## Large ribosomal subunit protein uL15 (rplO) in Lactococcus lactis

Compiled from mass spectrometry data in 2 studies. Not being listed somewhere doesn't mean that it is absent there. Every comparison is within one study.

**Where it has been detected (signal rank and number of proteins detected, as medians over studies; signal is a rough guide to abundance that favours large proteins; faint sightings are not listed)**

• cultured cells — #3 of 1000 (1 study)
• cultured cells — #19 of 890 (1 study)

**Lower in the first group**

• pH 8 vs pH 6, in Lactococcus lactis subsp. lactis biovar diacetylactis FM03 cells from lactose-limited chemostats: 1.8x (n=4)